Title: aapJ, Putative amino-acid ABC transporter-binding protein yhdW in Rhizobium favelukesii [W6RBM5]

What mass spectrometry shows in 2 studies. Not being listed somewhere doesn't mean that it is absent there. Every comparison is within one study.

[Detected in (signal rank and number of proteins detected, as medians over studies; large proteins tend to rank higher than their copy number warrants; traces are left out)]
cultured cells; rank 9 of 3300 (1 study)

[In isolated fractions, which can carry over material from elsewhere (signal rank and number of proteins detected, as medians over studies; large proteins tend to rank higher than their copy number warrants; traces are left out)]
cultured cells, cytosol; rank 4 of 1800 (1 study)
cultured cells, culture medium; rank 21 of 1000 (1 study)
cultured cells, membranes; rank 490 of 2800 (1 study)